Title: LOC100360647 – 40S ribosomal protein S30, Rattus norvegicus

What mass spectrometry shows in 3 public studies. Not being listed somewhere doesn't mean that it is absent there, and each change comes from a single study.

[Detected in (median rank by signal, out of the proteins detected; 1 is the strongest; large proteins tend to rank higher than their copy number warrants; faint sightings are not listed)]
liver microtissues; no. 440 of 880 (1 study)
Sertoli cells; no. 2200 of 4400 (1 study)
spermatocytes; no. 2400 of 4300 (1 study)
spermatids; no. 2400 of 4200 (1 study)

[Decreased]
membrane-enriched fraction of rat L6 myoblast cell line differentiated into myotubes | 3 days of differentiation vs undifferentiated myoblasts | 1.3x (n=3)
membrane-enriched fraction of rat L6 myoblast cell line differentiated into myotubes | 7-day myotubes vs undifferentiated myoblasts | 1.4x (n=3)